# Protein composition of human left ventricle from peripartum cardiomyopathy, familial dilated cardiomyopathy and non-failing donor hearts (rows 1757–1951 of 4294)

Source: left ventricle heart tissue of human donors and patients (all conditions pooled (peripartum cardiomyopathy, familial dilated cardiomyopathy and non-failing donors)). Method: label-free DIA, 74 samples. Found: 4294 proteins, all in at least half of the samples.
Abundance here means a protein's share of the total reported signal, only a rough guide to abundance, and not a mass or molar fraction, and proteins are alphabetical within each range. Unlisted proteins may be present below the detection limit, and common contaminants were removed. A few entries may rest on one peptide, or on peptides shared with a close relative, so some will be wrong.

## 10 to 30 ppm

| gene name | description |
| --- | --- |
| ABCB7 | Iron-sulfur clusters transporter ABCB7, mitochondrial |
| ACSS3 | Acyl-CoA synthetase short-chain family member 3, mitochondrial |
| ADD1 | Alpha-adducin |
| ADD3 | Gamma-adducin |
| ADI1 | Acireductone dioxygenase |
| ADIRF | Adipogenesis regulatory factor |
| ALDH1B1 | Aldehyde dehydrogenase X, mitochondrial |
| ANP32E | Acidic leucine-rich nuclear phosphoprotein 32 family member E |
| AOC2/AOC3 | Amine oxidase [copper-containing] 2 |
| APOC2 | Apolipoprotein C-II |
| ARMC1 | Armadillo repeat-containing protein 1 |
| ARPP19 | cAMP-regulated phosphoprotein 19 |
| ASS1 | Argininosuccinate synthase |
| ATP6V1A | V-type proton ATPase catalytic subunit A |
| ATP6V1B2 | V-type proton ATPase subunit B, brain isoform |
| ATP6V1G1 | V-type proton ATPase subunit G 1 |
| BCAP29 | B-cell receptor-associated protein 29 |
| BPGM | Bisphosphoglycerate mutase |
| BTF3L4 | Transcription factor BTF3 homolog 4 |
| C1QC | Complement C1q subcomponent subunit C |
| C4B | Complement C4-B |
| C5 | Complement C5 |
| C8B | Complement component C8 beta chain |
| CAB39 | Calcium-binding protein 39 |
| CAND2 | Cullin-associated NEDD8-dissociated protein 2 |
| CARHSP1 | Calcium-regulated heat-stable protein 1 |
| CCDC124 | Coiled-coil domain-containing protein 124 |
| CD44 | CD44 antigen |
| CD47 | Leukocyte surface antigen CD47 |
| CD93 | Complement component C1q receptor |
| CDH5 | Cadherin-5 |
| CHCHD4 | Mitochondrial intermembrane space import and assembly protein 40 |
| CLIC2 | Chloride intracellular channel protein 2 |
| COMMD9 | COMM domain-containing protein 9 |
| CORO1C | Coronin-1C |
| CRADD | Death domain-containing protein CRADD |
| CRELD1 | Protein disulfide isomerase CRELD1 |
| CRIM1 | Cysteine-rich motor neuron 1 protein |
| CSNK2B | Casein kinase II subunit beta |
| CST3 | Cystatin-C |
| CYGB | Cytoglobin |
| D2HGDH | D-2-hydroxyglutarate dehydrogenase, mitochondrial |
| DCST1 | E3 ubiquitin-protein ligase DCST1 |
| DCTN3 | Dynactin subunit 3 |
| DHX9 | ATP-dependent RNA helicase A |
| DYNC1LI2 | Cytoplasmic dynein 1 light intermediate chain 2 |
| ECSIT | Evolutionarily conserved signaling intermediate in Toll pathway, mitochondrial |
| EDF1 | Endothelial differentiation-related factor 1 |
| EFHD1 | EF-hand domain-containing protein D1 |
| EFHD2/EFHD1 | EF-hand domain-containing protein D2 |
| EHD3 | EH domain-containing protein 3 |
| EIF2S1 | Eukaryotic translation initiation factor 2 subunit 1 |
| EIF3A | Eukaryotic translation initiation factor 3 subunit A |
| EIF3C | Eukaryotic translation initiation factor 3 subunit C |
| EIF3G | Eukaryotic translation initiation factor 3 subunit G |
| EIF4B | Eukaryotic translation initiation factor 4B |
| EIF4E | Eukaryotic translation initiation factor 4E |
| EMILIN2 | EMILIN-2 |
| ENAH | Protein enabled homolog |
| ENG | Endoglin |
| EXOG | Nuclease EXOG, mitochondrial |
| F12 | Coagulation factor XII |
| FAH | Fumarylacetoacetase |
| FDX1 | Adrenodoxin, mitochondrial |
| FKBP8 | Peptidyl-prolyl cis-trans isomerase FKBP8 |
| FLOT1 | Flotillin-1 |
| FUBP3 | Far upstream element-binding protein 3 |
| G3BP1 | Ras GTPase-activating protein-binding protein 1 |
| GIMAP4 | GTPase IMAP family member 4 |
| GLS | Glutaminase kidney isoform, mitochondrial |
| GMFB | Glia maturation factor beta |
| GMPPB | Mannose-1-phosphate guanylyltransferase catalytic subunit beta |
| HARS1/HARS2 | Histidine--tRNA ligase, cytoplasmic |
| HCLS1 | Hematopoietic lineage cell-specific protein |
| HLA-H/HLA-A/HLA-C | Putative HLA class I histocompatibility antigen, alpha chain H |
| HOMER1 | Homer protein homolog 1 |
| HSDL1 | Inactive hydroxysteroid dehydrogenase-like protein 1 |
| IFITM1/IFITM3/IFITM2 | Interferon-induced transmembrane protein 1 |
| IGHA2 | Immunoglobulin heavy constant alpha 2 |
| IGHV3-49 | Immunoglobulin heavy variable 3-49 |
| IGKV1-5 | Immunoglobulin kappa variable 1-5 |
| IGKV1-8/IGKV1-9 | Immunoglobulin kappa variable 1-8 |
| IGKV1D-42 | Probable non-functional immunoglobulin kappa variable 1D-42 |
| INPP4B | Inositol polyphosphate 4-phosphatase type II |
| ITGA5 | Integrin alpha-5 |
| ITGAV | Integrin alpha-V |
| ITGB1BP2 | Integrin beta-1-binding protein 2 |
| ITIH3 | Inter-alpha-trypsin inhibitor heavy chain H3 |
| KANK2 | KN motif and ankyrin repeat domain-containing protein 2 |
| KIF5C/KIF5B | Kinesin heavy chain isoform 5C |
| KLC1 | Kinesin light chain 1 |
| L3HYPDH | Trans-3-hydroxy-L-proline dehydratase |
| LEMD2 | LEM domain-containing protein 2 |
| LIMS3/LIMS4 | LIM and senescent cell antigen-like-containing domain protein 3 |
| LRRC20 | Leucine-rich repeat-containing protein 20 |
| LSM4 | U6 snRNA-associated Sm-like protein LSm4 |
| LYRM4 | LYR motif-containing protein 4 |
| MAP3K20 | Mitogen-activated protein kinase kinase kinase 20 |
| MAPK1 | Mitogen-activated protein kinase 1 |
| MCTS1 | Malignant T-cell-amplified sequence 1 |
| ME3 | NADP-dependent malic enzyme, mitochondrial |
| MECP2 | Methyl-CpG-binding protein 2 |
| MOB1A | MOB kinase activator 1A |
| MOB4 | MOB-like protein phocein |
| MRPL1 | Large ribosomal subunit protein uL1m |
| MRPL55 | Large ribosomal subunit protein mL55 |
| MRPS17 | Small ribosomal subunit protein uS17m |
| MRPS2 | Small ribosomal subunit protein uS2m |
| MRPS22 | Small ribosomal subunit protein mS22 |
| MRPS27 | Small ribosomal subunit protein mS27 |
| MRPS28 | Small ribosomal subunit protein bS1m |
| MRPS35 | Small ribosomal subunit protein mS35 |
| MRPS7 | Small ribosomal subunit protein uS7m |
| MTIF3 | Translation initiation factor IF-3, mitochondrial |
| MTRES1 | Mitochondrial transcription rescue factor 1 |
| MYLK | Myosin light chain kinase, smooth muscle |
| MYOF | Myoferlin |
| NPEPL1 | Probable aminopeptidase NPEPL1 |
| NTPCR | Cancer-related nucleoside-triphosphatase |
| NUBP1 | Cytosolic Fe-S cluster assembly factor NUBP1 |
| NUCB1 | Nucleobindin-1 |
| NUDC | Nuclear migration protein nudC |
| OSBP | Oxysterol-binding protein 1 |
| PACSIN2 | Protein kinase C and casein kinase substrate in neurons protein 2 |
| PDE1C | Dual specificity calcium/calmodulin-dependent 3',5'-cyclic nucleotide phosphodiesterase 1C |
| PDE3A | cGMP-inhibited 3',5'-cyclic phosphodiesterase 3A |
| PDIA4 | Protein disulfide-isomerase A4 |
| PERP | p53 apoptosis effector related to PMP-22 |
| PITPNA | Phosphatidylinositol transfer protein alpha isoform |
| POPDC2 | Popeye domain-containing protein 2 |
| PPID | Peptidyl-prolyl cis-trans isomerase D |
| PPP4C/PPP2CB/PPP2CA | Serine/threonine-protein phosphatase 4 catalytic subunit |
| PRKAR2B | cAMP-dependent protein kinase type II-beta regulatory subunit |
| PRPS2/PRPS1 | Ribose-phosphate pyrophosphokinase 2 |
| PSMD1 | 26S proteasome non-ATPase regulatory subunit 1 |
| PSMD10 | 26S proteasome non-ATPase regulatory subunit 10 |
| PSMD12 | 26S proteasome non-ATPase regulatory subunit 12 |
| PSMD3 | 26S proteasome non-ATPase regulatory subunit 3 |
| PSMF1 | Proteasome inhibitor PI31 subunit |
| PUDP | Pseudouridine-5'-phosphatase |
| QARS1 | Glutamine--tRNA ligase |
| RARS1 | Arginine--tRNA ligase, cytoplasmic |
| RBM24/RBM38 | RNA-binding protein 24 |
| RBP1 | Retinol-binding protein 1 |
| RBP7 | Retinoid-binding protein 7 |
| RETN | Resistin |
| RHOT1 | Mitochondrial Rho GTPase 1 |
| RPA3 | Replication protein A 14 kDa subunit |
| RPL18A | Large ribosomal subunit protein eL20 |
| RPN2 | Dolichyl-diphosphooligosaccharide--protein glycosyltransferase subunit 2 |
| RPS17 | Small ribosomal subunit protein eS17 |
| RPS23 | Small ribosomal subunit protein uS12 |
| RPS24 | Small ribosomal subunit protein eS24 |
| RPS26 | Small ribosomal subunit protein eS26 |
| RPS29 | Small ribosomal subunit protein uS14 |
| RRAD | GTP-binding protein RAD |
| RYR3/RYR2 | Ryanodine receptor 3 |
| SCOC | Short coiled-coil protein |
| SCRN3 | Secernin-3 |
| SDR39U1 | Epimerase family protein SDR39U1 |
| SF3A1 | Splicing factor 3A subunit 1 |
| SHMT2 | Serine hydroxymethyltransferase, mitochondrial |
| SMTN | Smoothelin |
| SNAP23 | Synaptosomal-associated protein 23 |
| SNRPB | Small nuclear ribonucleoprotein-associated proteins B and B' |
| SNX5 | Sorting nexin-5 |
| SPATA20 | Spermatogenesis-associated protein 20 |
| SPRYD4 | SPRY domain-containing protein 4 |
| SQOR | Sulfide:quinone oxidoreductase, mitochondrial |
| SRM | Spermidine synthase |
| STRAP | Serine-threonine kinase receptor-associated protein |
| STRN | Striatin |
| STUB1 | E3 ubiquitin-protein ligase CHIP |
| TACO1 | Translational activator of cytochrome c oxidase 1 |
| TAF15 | TATA-binding protein-associated factor 2N |
| TARS1 | Threonine--tRNA ligase 1, cytoplasmic |
| TFRC | Transferrin receptor protein 1 |
| THAP4 | Peroxynitrite isomerase THAP4 |
| THY1 | Thy-1 membrane glycoprotein |
| TMED2 | Transmembrane emp24 domain-containing protein 2 |
| TMEM182 | Transmembrane protein 182 |
| TMEM43 | Transmembrane protein 43 |
| TOM1 | Target of Myb1 membrane trafficking protein |
| TOR1AIP1 | Torsin-1A-interacting protein 1 |
| TPPP3 | Tubulin polymerization-promoting protein family member 3 |
| TSN | Translin |
| TWF2 | Twinfilin-2 |
| U2AF1 | Splicing factor U2AF 35 kDa subunit |
| UFC1 | Ubiquitin-fold modifier-conjugating enzyme 1 |
| VPS13C | Intermembrane lipid transfer protein VPS13C |
| VPS29 | Vacuolar protein sorting-associated protein 29 |
| VPS4A | Vacuolar protein sorting-associated protein 4A |
| VSNL1 | Visinin-like protein 1 |
| VTA1 | Vacuolar protein sorting-associated protein VTA1 homolog |
| VWA8 | von Willebrand factor A domain-containing protein 8 |